# SLC27A1 (AMP-binding domain-containing protein) in Gallus gallus

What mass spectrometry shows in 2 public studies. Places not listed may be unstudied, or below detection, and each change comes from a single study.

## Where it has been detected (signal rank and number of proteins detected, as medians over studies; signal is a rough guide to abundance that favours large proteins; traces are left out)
brain; no. 1500 of 6300 (1 study)

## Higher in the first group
day 15 vs day 1 of chondrogenic culture, in chondrogenic micromass cultures from chicken embryonic limb bud chondroprogenitor cells: 1.6× (n=3)
day 6 vs day 1 of chondrogenic culture, in chondrogenic micromass cultures from chicken embryonic limb bud chondroprogenitor cells: 1.5× (n=3)